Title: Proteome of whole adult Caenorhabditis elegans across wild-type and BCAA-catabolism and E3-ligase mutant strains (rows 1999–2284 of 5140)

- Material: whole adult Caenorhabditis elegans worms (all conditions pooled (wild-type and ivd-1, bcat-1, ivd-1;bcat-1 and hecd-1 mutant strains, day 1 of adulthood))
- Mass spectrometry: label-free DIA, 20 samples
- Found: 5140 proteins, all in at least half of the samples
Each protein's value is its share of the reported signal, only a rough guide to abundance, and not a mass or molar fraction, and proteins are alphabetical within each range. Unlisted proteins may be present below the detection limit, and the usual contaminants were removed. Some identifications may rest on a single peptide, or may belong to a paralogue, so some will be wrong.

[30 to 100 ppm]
ABHydrolase Domain containing homolog (abhd-11.2); Anion exchange protein (abts-1); Acyl-CoA dehydrogenase family member 11 (acdh-11); Acyl CoA DeHydrogenase (acdh-8); ACyLtransferase-like (acl-14); Putative 1-acyl-sn-glycerol-3-phosphate acyltransferase acl-2 (acl-2); Acyl-coenzyme A oxidase acox-1.2 (acox-1.2); Probable acyl-coenzyme A oxidase acox-1.5 (acox-1.5); Putative acid phosphatase 1 (acp-1); Fatty Acid CoA Synthetase family (acs-17); AGL (Amylo-1,6-GLucosidase, 4-alpha-glucanotransferase) glycogen debranching enzyme (agl-1); Serine/threonine-protein kinase akt-1 (akt-1); ALdehyde deHydrogenase (alh-11); AdaPtin, Gamma chain (Clathrin associated complex) (apg-1); AdaPtin, Mu/medium chain (Clathrin associated complex) (apm-1); AdaPtin, Small chain (Clathrin associated complex) (aps-1); Probable uridine-cytidine kinase (B0001.4); C3H1-type domain-containing protein (B0336.3); Choline/carnitine acyltransferase domain-containing protein (B0395.3); Uncharacterized protein B0416.5 (B0416.5).
Biogenic Amine Synthesis related (bas-1); GDP-mannose 4,6 dehydratase 1 (bre-1); Methyltransferase domain-containing protein (C01B10.8); dTDP-D-glucose 4,6-dehydratase (C01F1.3); SRF-dependent transcription regulation-associated protein (C03H5.3); KRR1 small subunit processome component (C05C8.2); TOM1-like protein 2 (C07A12.7); Uncharacterized protein C08B11.9 (C08B11.9); K Homology domain-containing protein (C12D8.1); C2H2-type domain-containing protein (C16A3.4); Probable histone deacetylase complex subunit SAP18 (C16C10.4); Uncharacterized protein C16C10.8 (C16C10.8); Lipoprotein (C17F3.1); Cns1/TTC4 wheel domain-containing protein (C17G10.2); Translocation protein SEC62 (C18E9.2); NADAR domain-containing protein (C23G10.8); DUF3810 domain-containing protein (C23H3.2); VWFA domain-containing protein (C24B9.3); Serine protease K12H4.7 (C26B9.5); Neuropeptide-Like Protein (C45B2.2).
GOST seven transmembrane domain-containing protein (C52B9.4); THAP4-like heme-binding beta-barrel domain-containing protein (C52G5.2); F-actin-capping protein subunit beta (cap-2); CKA And Striatin Homolog (cash-1); CCR4-NOT transcription complex subunit 7 (ccf-1); Cyclin-dependent kinase 1 (cdk-1); CDK5RAP3 protein homolog (cdkr-3); C.Elegans Chromodomain protein (cec-8); Dienelactone hydrolase domain-containing protein (CELE_D1022.4); SGS domain-containing protein (CELE_D1054.3); DUF19 domain-containing protein (CELE_D1086.6); Thioredoxin domain-containing protein (CELE_D2092.4); COPA/B second beta-propeller domain-containing protein (CELE_E03H4.8); Cuticle protein (CELE_E04F6.8); Periplasmic protein (CELE_E04F6.9); CNH domain-containing protein (CELE_F01G4.4); Uncharacterized protein (CELE_F10E7.6); VWFA domain-containing protein (CELE_F11C1.5); Chondroitin proteoglycan 4 domain-containing protein (CELE_F18A1.7); N-acetyltransferase domain-containing protein (CELE_F21C10.9).
DeHydrogenases, Short chain (CELE_F32A5.8); D-lactate dehydrogenase (cytochrome) (CELE_F32D8.12); 26S proteasome non-ATPase regulatory subunit 10 (CELE_F40G9.17); B30.2/SPRY domain-containing protein (CELE_F45D11.15); Aminopeptidase N-like N-terminal domain-containing protein (CELE_F47B8.8); OCIA domain-containing protein (CELE_F48C1.6); E2F-associated phosphoprotein (CELE_F48E8.2); UBA domain-containing protein (CELE_F49C12.9); RNA-binding protein 6 (CELE_F53B3.6); Uncharacterized protein (CELE_F53F4.16); ATP-dependent RNA helicase (CELE_F55F8.2); Activator of basal transcription 1 (CELE_F57B10.8); tRNA (uracil(54)-C(5))-methyltransferase (CELE_H24K24.4); ADP-ribosylation factor GTPase-activating protein 1 (CELE_K02B12.7); Conserved secreted protein (CELE_K02F2.5); DUF148 domain-containing protein (CELE_K02F3.9); Uncharacterized protein (CELE_K03B8.6); NADP-dependent oxidoreductase domain-containing protein (CELE_K07C5.2); GOLD domain-containing protein (CELE_K08E4.6); AAA+ ATPase domain-containing protein (CELE_K08F4.1).
HIG1 domain-containing protein (CELE_M05D6.5); Large ribosomal subunit protein mL62 (CELE_R02F2.9); Mitochondrial import inner membrane translocase subunit Tim29 (CELE_R04F11.5); DeHydrogenases, Short chain (CELE_R119.3); Sas10 C-terminal domain-containing protein (CELE_T01B7.5); PHB domain-containing protein (CELE_T01C8.2); Protein kinase domain-containing protein (CELE_T01G5.1); WD_REPEATS_REGION domain-containing protein (CELE_T02H6.1); EGF-like domain-containing protein (CELE_T13C2.6); VWFA domain-containing protein (CELE_T19D12.1); Aminotransferase class I/classII large domain-containing protein (CELE_T25B9.1); Mammalian cell Death Associated Protein related (CELE_T28F4.5); Membrane transporter protein (CELE_W03D8.9); Galectin (CELE_W04B5.3); Uncharacterized protein (CELE_W05B5.1); NLE domain-containing protein (CELE_W07E6.2); Protein phosphatase (CELE_W09D10.4); Secreted protein (CELE_W09D6.4); sphinganine-1-phosphate aldolase (CELE_Y104H12D.3); DUF4440 domain-containing protein (CELE_Y105C5B.5).
Osteoclast-stimulating factor 1 (CELE_Y106G6H.14); 3-dehydrosphinganine reductase (CELE_Y37E11AM.3); N-alpha-acetyltransferase 40 (CELE_Y38A10A.7); 5-oxoprolinase (CELE_Y38F2AR.12); TLDc domain-containing protein (CELE_Y39A3CL.4); Ribosomal RNA-processing protein 12-like conserved domain-containing protein (CELE_Y46E12BL.2); Protein NDRG3 (CELE_Y48G10A.3); Fungal lipase-type domain-containing protein (CELE_Y49E10.16); U3 small nucleolar RNA-associated protein 13 C-terminal domain-containing protein (CELE_Y53C12B.1); C3H1-type domain-containing protein (CELE_Y53G8AR.9); L51_S25_CI-B8 domain-containing protein (CELE_Y54G11A.17); Coiled-coil domain-containing protein 25 (CELE_Y54G11A.2); SHSP domain-containing protein (CELE_Y55F3BR.6); GST N-terminal domain-containing protein (CELE_Y57A10A.26); ArgoN domain-containing protein (CELE_Y66D12A.19); Coiled-coil domain-containing protein 12 (CELE_Y69A2AR.21); U3 small nucleolar ribonucleoprotein protein MPP10 (CELE_Y75B8A.7); Delta(24)-sterol reductase (CELE_Y7A5A.1); Glycolipid transfer protein domain-containing protein (CELE_Y82E9BR.14); ShKT domain-containing protein (CELE_ZC434.9).
SXP/RAL-2 family protein Ani s 5-like cation-binding domain-containing protein (CELE_ZK822.2); Cleavage Factor IM (CFIm) homolog (cfim-1); CDGSH Iron Sulfur Domain protein homolog (cisd-3.1); C-type LECtin (clec-83); COLlagen (col-122); Cuticle collagen 8 (col-8); Probable coatomer subunit zeta (copz-1); Cathepsin B-like cysteine proteinase 4 (cpr-4); COP9 signalosome complex subunit 3 (csn-3); Spliceosome-associated protein CWC15 homolog (cwc-15); Peptidyl-prolyl cis-trans isomerase E (cyn-13); CYclophyliN (cyn-15); CYtochrome P450 family (cyp-35c1); DreBriN 1/DreBriN-like (Where Drebrin is from Developmentally REgulated BRaIN protein) family homolog (dbn-1); Pre-mRNA-splicing factor ATP-dependent RNA helicase ddx-15 (ddx-15); Dihydropyrimidinase 2 (dhp-2); Dehydrogenase/reductase SDR family member 4 (dhrs-4); DeHydrogenases, Short chain (dhs-1); Doa4-Independent Degradation, homologous to yeast Did2 (did-2); Dynein Light Intermediate chain (dli-1).
DyNactin Complex component (dnc-1); Deoxyhypusine hydroxylase (dohh-1); AP-2 complex subunit mu (dpy-23); DumPY: shorter than wild-type (dpy-4); Dietary Restriction Response (WT but not eat-2 lifespan increased) (drr-2); Thymidylate kinase (dtmk-1); DeoxyUTPase (dut-1); Microtubule End Binding Protein (ebp-2); Eukaryotic Initiation Factor (eif-2bdelta); Eukaryotic Initiation Factor (eif-2bepsilon); Ribosomal RNA small subunit methyltransferase nep-1 (emg-1); ENDonuclease, poly(U) specific (endu-2); ENdoSulfine Alpha (ensa-1); Equilibrative Nucleoside Transporter (ent-2); Ethanolamine-phosphate phospho-lyase homolog 1 (eppl-1); Enhancer of rudimentary homolog 2 (erh-2); EXOSome (Multiexonuclease complex) component (exos-4.2); Uncharacterized protein F23B12.7 (F23B12.7); Signal recognition particle 14 kDa protein (F25G6.8); Zinc finger CCCH domain-containing protein 15 homolog (F27D4.4).
Uncharacterized protein F54C8.7 (F54C8.7); Oxaloacetate tautomerase fahd-1, mitochondrial (fahd-1); Phenylalanyl Amino-acyl tRNA Synthetase (fars-2); CAAX prenyl protease 1 homolog (fce-1); FIS1-related protein fis-2 (fis-2); FMRFamide-like neuropeptides 24 (flp-24); Glutamate carboxypeptidase 2 homolog (gcp-2.1); SURF6 homolog gldi-11 (gldi-11); SAM50-like protein gop-3 (gop-3); GRounDhog (Hedgehog-like family) (grd-10); Serine/threonine-protein phosphatase PP1-gamma (gsp-3/gsp-4); Heat Shock Protein (hsp-43); Intramembrane protease 2 (imp-2); Innexin-12 (inx-12); Protein irg-1 (irg-1); GLH-binding kinase 1 (kgb-1); Fatty acid-binding protein homolog 4 (lbp-4); LEM protein 2 (lem-2); Protein Scribble homolog let-413 (let-413); Lissencephaly-1 homolog (lis-1).
LiPid Depleted (lpd-8); LSM Sm-like protein (lsm-1); Protein-lysine N-methyltransferase M142.8 (M142.8); DNA helicase (mcm-2); DNA replication licensing factor mcm-6 (mcm-6); DNA helicase (mcm-7); Tubulin alpha-3 chain (mec-12); Dual specificity mitogen-activated protein kinase kinase mek-2 (mek-2); Methylmalonic aciduria type A homolog, mitochondrial (mmaa-1); Probable mitochondrial pyruvate carrier 1 (mpc-1); Mitogen-activated protein kinase mpk-1 (mpk-1); MercaptoPyruvate SulfurTransferase homolog (mpst-6); Mortality factor related protein 1 (mrg-1); Multidrug resistance-associated protein 5 (mrp-5); Mitochondrial Ribosomal Protein, Large (mrpl-10); Mitochondrial Ribosomal Protein, Large (mrpl-17); Large ribosomal subunit protein bL35m (mrpl-35); Mitochondrial Ribosomal Protein, Large (mrpl-39); Mitochondrial Ribosomal Protein, Large (mrpl-4); Mitochondrial Ribosomal Protein, Large (mrpl-40).
Large ribosomal subunit protein mL49 (mrpl-49); Mitochondrial Ribosomal Protein, Large (mrpl-54); Mitochondrial Ribosomal Protein, Large (mrpl-55); Small ribosomal subunit protein bS16m (mrps-16); Small ribosomal subunit protein uS17m (mrps-17); Mitochondrial Ribosomal Protein, Small (mrps-18b); Mitochondrial Ribosomal Protein, Small (mrps-2); Mitochondrial Ribosomal Protein, Small (mrps-26); Mitochondrial Ribosomal Protein, Small (mrps-33); Small ribosomal subunit protein uS5m (mrps-5); Small ribosomal subunit protein uS9m (mrps-9); Zinc metalloproteinase nas-11 (nas-11); Nuclear cap-binding protein subunit 1 (ncbp-1); NOVA kh (KH) homology domain homolog (nova-1); Nuclear protein localization protein 4 homolog 1 (npl-4.1); Nucleoporin NUP35 (npp-19); NOT-Like (Yeast CCR4/NOT complex component) (ntl-2); NOT-Like (Yeast CCR4/NOT complex component) (ntl-3); Deoxyribonuclease-2 (nuc-1); Ufm1-specific protease (odr-8).
PolyA Binding Protein (Nuclear) (pabp-2); Integrin alpha pat-2 (pat-2); Integrin beta pat-3 (pat-3); Partner of xrn-2 protein 1 (paxt-1); Probable peptidyl-alpha-hydroxyglycine alpha-amidating lyase pgal-1 (pgal-1); ProstaGlandin E Synthase homolog (pges-2); PHD finger-like domain-containing protein 5A (phf-5); Intestinal acid PHOsphatase (pho-14); Peptidyl-prolyl cis-trans isomerase (pinn-1); Serine/threonine-protein kinase plk-1 (plk-1); RNA-binding protein pno-1 (pno-1); Piwi-like protein (ppw-2); Prion-like-(Q/N-rich)-domain-bearing protein (pqn-24); Prion-like-(Q/N-rich)-domain-bearing protein (pqn-53); Proline dehydrogenase 1, mitochondrial (prdh-1); PRotein arginine MethylTransferase (prmt-9); Ras-related protein Rab-10 (rab-10); RAs-related GTP binding protein C homolog (ragc-1); Ras-related protein Rap-1 (rap-1); RAP homolog (Vertebrate Rap GTPase family) (rap-2).
GTP binding protein (ras-2); RNA Binding Motif protein homolog (rbm-28); RFC (DNA replication factor) family (rfc-2); Serine/threonine-protein kinase RIO2 (riok-2); RNP (RRM RNA binding domain) containing (rnp-2); RNP (RRM RNA binding domain) containing (rnp-7); Probable DNA-directed RNA polymerases I and III subunit RPAC2 (rpac-19); Probable DNA-directed RNA polymerase II subunit RPB11 (rpb-11); DNA-directed RNA polymerase subunit (rpoa-12); DNA-directed RNA polymerase I subunit RPA2 homolog (rpoa-2); Ras SUppressor homolog (rsu-1); Serine/threonine-protein kinase sax-1 (sax-1); SCO (Yeast Suppressor of Cytochrome Oxidase deficiency) homolog (sco-1); Mitochondrial import inner membrane translocase subunit TIM50 (scpl-4); Regulator of nonsense transcripts 1 (smg-2); Sperm Meiosis PDZ domain containing proteins (smz-1); Sodium- and chloride-dependent betaine transporter (snf-3); Sorting NeXin (snx-6); Serine/threonine-protein kinase spk-1 (spk-1); SaPosin-like Protein family (spp-3).
Serine Rich Adhesion Protein-like (srap-1); Sperm-specific class P protein 31 (ssp-31); Sperm-specific class P protein 34 (ssp-34); Signal transducing adapter molecule 1 (stam-1); Stomatin-like protein stl-1 (stl-1); Putative aminopeptidase-2 (T16G12.1); Putative transcription elongation factor S-II (T24H10.1); Mannose-1-phosphate guanylyltransferase catalytic subunit beta (tag-335); Phospholipid-transporting ATPase tat-1 (tat-1); Tubulin-specific chaperone B (tbcb-1); Mitochondrial import receptor subunit tomm-70 (tomm-70); Tetratricopeptide repeat protein 36 (ttc-36); TransThyretin-Related family domain (ttr-8); TYRosinase (tyr-4); UBiquitin Conjugating enzyme (ubc-14); E3 UFM1-protein ligase 1 homolog (ufl-1); UDP-glucuronosyltransferase (ugt-49); Acetylcholine regulator unc-18 (unc-18); Related to yeast Vacuolar Protein Sorting factor (vps-32.1); EXPOrtin (Nuclear export receptor) (xpo-1).
Zinc finger protein-like 1 homolog (Y45G12B.2); Zinc finger, HIT-type (zhit-3); 2 (Zwei) IG domain protein (zig-9); Uncharacterized protein ZK1098.3 (ZK1098.3); Brix domain-containing protein ZK795.3 (ZK795.3); Zinc finger protein 593 homolog (znf-593).